**WD repeat domain phosphoinositide-interacting protein 3 (WDR45B) in Homo sapiens (entries 1 to 155 of 311)**

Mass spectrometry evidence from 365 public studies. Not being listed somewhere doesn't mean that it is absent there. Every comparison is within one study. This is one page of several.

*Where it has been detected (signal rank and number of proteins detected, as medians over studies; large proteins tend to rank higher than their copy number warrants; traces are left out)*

  MAST109 cells	no. 1500 of 8700 (1 study)
  Mast97 cells	no. 1600 of 8700 (1 study)
  iPSC-derived midbrain progenitor cells	no. 1500 of 6700 (1 study)
  KCNR cells	no. 1800 of 8700 (1 study)
  midbrain organoids	no. 1600 of 6300 (1 study)
  LM2 cells	no. 2100 of 7400 (1 study)
  telencephalic organoids	no. 2000 of 5900 (1 study)
  THP-1 macrophages (Homo sapiens with Vaccinia virus)	no. 2200 of 7200 (1 study)
  soleus muscle	no. 2000 of 5800 (1 study)
  iPSC-derived dopaminergic neurons	no. 2500 of 8800 (1 study)
  prostate cancer organoids	no. 2400 of 7100 (1 study)
  substantia nigra	no. 2100 of 5200 (1 study)
  COR-L24 cells	no. 2700 of 8500 (1 study)
  SK-MEL-2 cells	no. 2700 of 8000 (1 study)
  1321N1 cells	no. 3100 of 11000 (1 study)
  brainstem	no. 1900 of 4000 (1 study)
  CHME3 cells	no. 1800 of 3800 (1 study)
  NLF cells	no. 1800 of 3600 (1 study)
  A431 cells	no. 2800 of 8000 (2 studies, 2700 to 2800)
  NUGC-4 cells	no. 1500 of 2300 (1 study)
  PNT1A cells	no. 2300 of 5300 (1 study)
  germinal vesicle oocytes	no. 2400 of 6000 (1 study)
  lung microvascular endothelial cells	no. 2100 of 4600 (1 study)
  HFE145 cells	no. 1500 of 2400 (1 study)
  MDA-MB-231-LM2 cells	no. 2400 of 5600 (1 study)
  iPSC-derived astrocytes (Homo sapiens with JC polyomavirus)	no. 2800 of 7600 (1 study)
  Flp-In 293 cells	no. 2900 of 7700 (1 study)
  SK-MEL-147 cells	no. 3000 of 8000 (1 study)
  BLM cells	no. 2900 of 7700 (1 study)
  intestinal epithelial cell monolayers	no. 2500 of 5500 (1 study)
  LGG275 astrocytoma cells	no. 2500 of 5300 (1 study)
  kidney tubular epithelial cells	no. 3300 of 9200 (1 study)
  blood platelets	no. 2200 of 4100 (1 study)
  HL-60 cells	no. 2100 of 3800 (1 study)
  A549 cells (Homo sapiens with Simian adenovirus Y25 with Severe acute respiratory syndrome coronavirus 2)	no. 2800 of 6400 (1 study)
  iPS cells	no. 3000 of 7100 (2 studies, 2800 to 3100)
  SNU-C5 cells (Homo sapiens with Escherichia coli)	no. 3400 of 9100 (1 study)
  colon organoids	no. 3100 of 7500 (1 study)
  pancreas	no. 2600 of 5500 (2 studies, 940 to 4300)
  HUVEC-CS cells	no. 2700 of 5900 (1 study)
  enteroids	no. 2800 of 6300 (1 study)
  bone marrow mesenchymal stem cells	no. 3000 of 7100 (1 study)
  T-REx-293 cells	no. 3400 of 8900 (1 study)
  T47D cells	no. 2400 of 4600 (2 studies, 2300 to 2600)
  EGI-1 cells	no. 2800 of 5800 (1 study)
  cerebral cortex	no. 2700 of 5600 (3 studies, 2500 to 3400)
  induced neurons	no. 3200 of 7800 (2 studies, 3100 to 3400)
  osteosarcoma cells	no. 3100 of 7100 (1 study)
  white matter	no. 3000 of 6900 (1 study)
  SNU-C5 cells	no. 3300 of 8000 (1 study)
  coronary artery endothelial cells	no. 2100 of 3100 (1 study)
  frontal cortex	no. 2800 of 5500 (2 studies, 2600 to 3000)
  osteoblasts	no. 3200 of 7100 (1 study)
  colorectal tumor	no. 3800 of 10000 (1 study)
  neurons	no. 2900 of 5800 (1 study)
  JHOC-5 cells	no. 3100 of 6900 (2 studies, 3000 to 3300)
  LM3 cells	no. 2800 of 5300 (1 study)
  double-positive cells	no. 2900 of 5800 (1 study)
  melanoma cells	no. 3300 of 7400 (1 study)
  dermal microvascular endothelial cells	no. 3200 of 6500 (1 study)
  organotypic epidermis	no. 3200 of 6700 (1 study)
  MDA-MB-468 cells	no. 3600 of 8200 (2 studies, 3000 to 4200)
  skin organoid epidermis	no. 3300 of 7100 (1 study)
  SK-OV-3 cells	no. 2500 of 3900 (2 studies, 2000 to 3000)
  OE33 cells	no. 3000 of 5500 (1 study)
  Calu-3 cells (Homo sapiens with Severe acute respiratory syndrome coronavirus 2)	no. 3500 of 7400 (4 studies, 2600 to 4200)
  NBL-S cells	no. 2500 of 3900 (1 study)
  HCT116 cells	no. 3300 of 6700 (16 studies, middle half 2900 to 3900)
  liver	no. 2800 of 4700 (3 studies, 2000 to 3400)
  GP2d cells	no. 3200 of 6200 (1 study)
  HEK293 Flp-In cells	no. 3700 of 8400 (1 study)
  glioma stem cells	no. 3700 of 8500 (2 studies, 3600 to 3900)
  SaOS-2 cells	no. 3400 of 7000 (1 study)
  A549-ACE2 cells (Homo sapiens with Severe acute respiratory syndrome coronavirus 2)	no. 3200 of 6300 (1 study)
  Ewing sarcoma cells	no. 3500 of 7300 (1 study)
  induced hepatocytes	no. 3100 of 5900 (1 study)
  giant cell tumor of bone cells	no. 3400 of 7000 (1 study)
  pancreatic tumor	no. 3700 of 8200 (2 studies, 3200 to 4200)
  HK-2 cells (Homo sapiens with Severe acute respiratory syndrome coronavirus 2)	no. 2700 of 4300 (1 study)
  perirhinal cortex	no. 2900 of 4900 (1 study)
  T24 cells	no. 3600 of 7700 (2 studies, 3300 to 4000)
  IMR-90 cells	no. 3600 of 7500 (1 study)
  myotubes	no. 2900 of 4800 (1 study)
  ARPE-19 cells	no. 3400 of 6600 (2 studies, 2300 to 4500)
  2-cell embryo	no. 3200 of 6100 (1 study)
  pleura	no. 3100 of 5500 (1 study)
  patient-derived tumoroids	no. 3400 of 6600 (1 study)
  mammary epithelial and breast cancer cell lines	no. 2800 of 4300 (1 study)
  SUM159PT cells	no. 3100 of 5600 (2 studies, 3000 to 3300)
  cortical organoids	no. 3000 of 4900 (3 studies, 2800 to 3500)
  NCI-H1975 cells	no. 3800 of 7900 (1 study)
  choroid plexus organoids	no. 3400 of 6300 (1 study)
  AC16 cells	no. 3400 of 6500 (2 studies, 2900 to 3900)
  NCI-H660 cells	no. 4100 of 9500 (1 study)
  prefrontal cortex	no. 4000 of 8500 (1 study)
  entorhinal cortex	no. 3000 of 4800 (1 study)
  iPSC-derived retinal pigment epithelium	no. 3700 of 7600 (1 study)
  left ventricle	no. 3400 of 6200 (3 studies, 3200 to 4800)
  iPSC-derived cortical neurons	no. 2900 of 4600 (1 study)
  SK-MEL-28 cells	no. 4500 of 11000 (1 study)
  HCT-15 cells	no. 3200 of 5400 (1 study)
  hippocampus	no. 3100 of 5000 (2 studies, 3000 to 3200)
  bronchoalveolar lavage fluid	no. 2900 of 4600 (1 study)
  LS180 cells	no. 4500 of 11000 (1 study)
  THP-1 cells	no. 3000 of 4800 (2 studies, 2600 to 3400)
  colon cancer cells	no. 3400 of 6100 (1 study)
  Calu-3 cells	no. 3800 of 7400 (2 studies, 3000 to 4500)
  SH-SY5Y cells	no. 3800 of 7500 (11 studies, middle half 3100 to 4300)
  MOLM-13 cells	no. 3600 of 6600 (2 studies, 2300 to 4800)
  mesangial cells	no. 3600 of 6800 (1 study)
  A549 cells	no. 3800 of 7400 (11 studies, middle half 3500 to 4400)
  LPS141 cells	no. 3600 of 6600 (1 study)
  SK-BR-3 cells	no. 3300 of 5600 (1 study)
  A549-ACE2 cells	no. 3500 of 6300 (1 study)
  dentate gyrus	no. 3100 of 4900 (1 study)
  BT-20 cells	no. 4000 of 8100 (1 study)
  NCI-H2030 cells	no. 4000 of 7900 (1 study)
  VCaP cells	no. 3500 of 6300 (2 studies, 2400 to 4700)
  CA1 region of hippocampus	no. 3300 of 5300 (1 study)
  PC-3 cells	no. 3700 of 6600 (4 studies, 3000 to 4600)
  HUVEC	no. 3900 of 7500 (4 studies, 3400 to 5400)
  ovarian tumor	no. 3900 of 7700 (2 studies, 3700 to 4100)
  dermal fibroblasts	no. 3600 of 6400 (3 studies, 3200 to 4400)
  HAP1 cells	no. 3800 of 7100 (10 studies, middle half 3100 to 4300)
  cerebral organoids	no. 3700 of 6800 (5 studies, 3000 to 4600)
  neural progenitor cells	no. 3700 of 6500 (2 studies, 2800 to 4500)
  MIA PaCa-2 cells	no. 3600 of 6100 (7 studies, 2200 to 4600)
  intestinal organoid monolayers (Homo sapiens with microbial community)	no. 3600 of 6300 (1 study)
  MCF-7 cells	no. 3700 of 6600 (9 studies, middle half 3600 to 4500)
  iPSC-derived cardiomyocytes	no. 3600 of 6400 (4 studies, 1900 to 6300)
  PANC-1 cells	no. 3900 of 7200 (4 studies, 3400 to 4500)
  trophectoderm-like cells	no. 4200 of 8600 (1 study)
  cervical squamous cell carcinoma cells	no. 3600 of 6300 (1 study)
  HPAF-II cells	no. 3200 of 4900 (1 study)
  A549 cells (Homo sapiens with Influenza A virus)	no. 4200 of 8600 (3 studies, 3600 to 5700)
  heart	no. 3000 of 4400 (1 study)
  induced pluripotent stem cells	no. 4100 of 7900 (11 studies, middle half 3700 to 4800)
  MDA-MB-231 cells	no. 3600 of 6300 (12 studies, middle half 3000 to 4100)
  skin	no. 3200 of 4800 (1 study)
  D283 Med cells	no. 4500 of 9600 (1 study)
  pluripotent stem cells	no. 3500 of 5600 (1 study)
  tumor pericytes	no. 3500 of 5600 (1 study)
  MRC-5 cells	no. 3600 of 5900 (1 study)
  iPSC-derived neural cells	no. 4300 of 8300 (1 study)
  LS1034 cells	no. 4200 of 7900 (1 study)
  OV81.2 cells	no. 4000 of 7200 (1 study)
  hTERT RPE-1 cells	no. 4200 of 7800 (2 studies, 3700 to 4700)
  HFFF2 cells	no. 3900 of 6700 (1 study)
  MRC-5 cells (Homo sapiens with Simian adenovirus Y25 with Severe acute respiratory syndrome coronavirus 2)	no. 3700 of 5900 (1 study)
  foreskin fibroblasts	no. 4500 of 9000 (1 study)
  Huh7 cells	no. 4500 of 9000 (4 studies, 3600 to 6200)
  GAMG cells	no. 3900 of 6600 (1 study)
  K562 cells	no. 4000 of 7200 (8 studies, middle half 3500 to 4900)
  SW480 cells	no. 4100 of 7400 (6 studies, 3000 to 4600)
  low-grade serous ovarian carcinoma cell lines	no. 3500 of 5500 (1 study)